Macaca mulatta CADPS (Calcium dependent secretion activator)

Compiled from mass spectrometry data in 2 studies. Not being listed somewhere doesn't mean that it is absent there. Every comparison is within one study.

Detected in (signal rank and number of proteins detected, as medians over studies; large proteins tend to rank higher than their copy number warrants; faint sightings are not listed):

• hippocampus | no. 530 of 5800 (1 study)
• superior temporal gyrus | no. 660 of 6000 (1 study)
• pituitary gland | no. 810 of 7200 (1 study)
• supramarginal gyrus | no. 750 of 6200 (1 study)
• frontal pole | no. 810 of 6000 (1 study)
• hypothalamus | no. 1000 of 6100 (1 study)
• entorhinal cortex | no. 530 of 1300 (1 study)
• primary visual cortex | no. 530 of 1200 (1 study)
• heart | no. 1700 of 3300 (1 study)
• pancreas | no. 2900 of 5300 (1 study)
• adrenal gland | no. 4800 of 7100 (1 study)